Dmkn (Dermokine) in Mus musculus

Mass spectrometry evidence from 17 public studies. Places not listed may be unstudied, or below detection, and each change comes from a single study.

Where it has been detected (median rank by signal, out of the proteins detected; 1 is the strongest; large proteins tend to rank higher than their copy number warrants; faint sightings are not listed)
- back skin: rank 130 of 3600 (1 study)
- paw skin: rank 230 of 6900 (2 studies, 220 to 240)
- saliva: rank 200 of 2700 (1 study)
- forepaw: rank 280 of 3500 (1 study)
- stomach: rank 490 of 7700 (3 studies, 360 to 950)
- skin: rank 500 of 2700 (3 studies, 200 to 520)
- cerebrospinal fluid: rank 940 of 2100 (2 studies, 780 to 1100)
- blood plasma: rank 930 of 1400 (3 studies, 550 to 960)

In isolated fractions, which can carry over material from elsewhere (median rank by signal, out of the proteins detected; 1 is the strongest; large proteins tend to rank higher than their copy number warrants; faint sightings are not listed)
- TKE2 cells, extracellular vesicles: rank 20 of 1200 (1 study)
- dental epithelium, nucleus: rank 280 of 2000 (1 study)

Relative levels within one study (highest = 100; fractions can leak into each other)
- paw skin 100

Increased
- amniotic fluid of mouse fetuses | day 17 vs day 11 | 310-fold (n=3)

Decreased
- cerebrospinal fluid of 3-month-old C57BL/6J mice | pexidartinib (PLX3397) microglia depletion vs untreated control | 1.6-fold (n=9)
- back skin of mice | old vs young | 2-fold (n=4)